# At1g19530 DNA polymerase epsilon catalytic subunit A in Arabidopsis thaliana

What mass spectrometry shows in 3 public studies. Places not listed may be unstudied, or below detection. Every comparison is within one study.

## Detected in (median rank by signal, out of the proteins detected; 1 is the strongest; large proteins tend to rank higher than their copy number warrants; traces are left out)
seed | #3600 of 7800 (1 study)

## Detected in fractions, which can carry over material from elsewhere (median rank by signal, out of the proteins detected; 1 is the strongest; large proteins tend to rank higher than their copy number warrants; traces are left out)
seed, polysomes | #1400 of 5300 (1 study)
seed, monosomes | #1500 of 5900 (1 study)

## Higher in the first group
Cvi-0 vs Col-0, imbibed seeds, monosomal fraction, in seeds of Arabidopsis thaliana accession Cvi-0 vs seeds of Arabidopsis thaliana accession Col-0: 2.3× (n=3)
Cvi-0 vs Col-0, imbibed seeds, polysomal fraction, in seeds of Arabidopsis thaliana accession Cvi-0 vs seeds of Arabidopsis thaliana accession Col-0: 6.3× (n=3)
carbon starvation vs control with carbon, in Arabidopsis thaliana Col-0 plants: 6.7× (n=4)
carbon starvation vs control with carbon, in atg5 knockout, in Arabidopsis thaliana plants: 4.8× (n=4)
carbon starvation vs control with carbon, in atg7 knockout, in Arabidopsis thaliana plants: 2.7× (n=4)

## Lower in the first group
imbibed (48 h) vs freshly harvested seeds, polysomal fraction, in seeds of Arabidopsis thaliana accession Col-0: 7.4× (n=3)
nitrogen starvation vs control with nitrogen, in Arabidopsis thaliana Col-0 plants: quantified only in control (n=4)
nitrogen starvation vs control with nitrogen, in atg5 knockout, in Arabidopsis thaliana plants: 1.6× (n=4)
nitrogen starvation vs control with nitrogen, in atg7 knockout, in Arabidopsis thaliana plants: 2.4× (n=4)
nitrogen starvation vs control with nitrogen, in atg8 nine-gene mutant, in Arabidopsis thaliana plants: 3× (n=4)